## Targeted metabolite panel in Ruegeria pomeroyi DSS-3 cells two hours after a glucose addition

Ruegeria pomeroyi DSS-3 is a marine Rhodobacterales bacterium. Here it was pregrown on glucose minimal medium and given a further dose of glucose with ammonium, then harvested on filters two hours later. The cells served as the control for experiments on homarine (N-methylpicolinic acid), a phytoplankton metabolite that marine bacteria can break down. Extracts were measured with a targeted LC-MS method, so the list covers a small set of amino acids, nucleosides and related compounds rather than the whole metabolome.

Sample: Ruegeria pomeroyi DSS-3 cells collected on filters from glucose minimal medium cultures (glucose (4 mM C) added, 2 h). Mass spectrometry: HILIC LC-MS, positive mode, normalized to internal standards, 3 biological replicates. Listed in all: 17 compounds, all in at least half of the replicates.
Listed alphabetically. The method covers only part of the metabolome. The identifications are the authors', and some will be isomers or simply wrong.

Adenosine
AMP
Arginine
Asparagine
Citrulline
Cytosine
Deoxyadenosine
Glutamic acid
Guanosine
Lysine
N-Methylglutamic acid
N-Methylglutamine
Phenylalanine
Proline
Serine
Tryptophan
Tyrosine

The compounds are a targeted set of amino acids, nucleosides, a nucleotide and a nucleobase, plus the homarine breakdown product N-methylglutamic acid and the related N-methylglutamine, and the list is not ranked by amount. Homarine itself was not part of the panel.